## Fatty acid composition of human colorectal adenocarcinoma tumors from normal-weight patients

Surgically removed colorectal adenocarcinoma tumors from treatment-naive patients with a body mass index below 25 were frozen and analysed for fatty acids by gas chromatography with flame ionization detection. The samples serve as the normal-weight comparison in a study of how obesity changes tumor lipids, with oleic acid a particular focus because it is linked there to macrophage accumulation and faster tumor growth.

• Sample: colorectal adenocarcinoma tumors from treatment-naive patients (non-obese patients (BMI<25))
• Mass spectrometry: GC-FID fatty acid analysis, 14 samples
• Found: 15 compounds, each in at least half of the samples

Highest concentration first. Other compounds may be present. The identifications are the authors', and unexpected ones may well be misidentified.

• Oleic acid
• Palmitic acid
• Linoleic acid
• Stearic acid
• Arachidonic acid
• Palmitoleic acid
• Docosahexaenoic acid
• Dihomo-gamma-linolenic acid
• Myristic acid
• FA 20:2
• Behenic acid
• FA 20:1
• alpha-Linolenic acid
• Lignoceric acid
• Nervonic acid

Oleic acid ranks first, followed by palmitic, linoleic and stearic acids, which is the usual order for human tissue lipids. The polyunsaturated arachidonic and docosahexaenoic acids are mostly found in membrane phospholipids. Tumor pieces can carry adjacent fat and blood, which may add to the profile.